# Rattus norvegicus Zfp36l1 mRNA decay activator protein ZFP36L1

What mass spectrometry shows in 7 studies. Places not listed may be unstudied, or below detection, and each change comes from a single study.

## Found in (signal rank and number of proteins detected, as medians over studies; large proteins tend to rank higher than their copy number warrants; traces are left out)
  heart primordium — no. 3700 of 7200 (1 study)
  heart — no. 3600 of 5400 (2 studies, 2400 to 4700)
  primitive heart tube — no. 4300 of 7100 (1 study)

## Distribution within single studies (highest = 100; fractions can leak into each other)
  microvascular fragment spheroids 100, angiotumoroids 41, tumor cell spheroids 36

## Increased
  hippocampus of 8.5-month-old male rats | NHE6 knockout vs wild type | 1.4x (n=7)
  rat alveolar macrophage NR8383 cells | iE-DAP (24 h) vs untreated | 1.8x (n=4)

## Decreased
  angiotumoroids of primary rat breast tumor cells co-cultured with adipose-derived microvascular fragments in low-attachment culture vs spheroids of rat adipose-derived microvascular fragments grown in low-attachment culture | angiotumoroid (tumor cells plus microvascular fragments) vs microvascular fragment spheroid | 2.4x (n=4)

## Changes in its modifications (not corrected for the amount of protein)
  S92 phosphorylation (P17431): differentiated rat L6 myotubes | hyperosmotic stress vs untreated | 2x higher (n=3)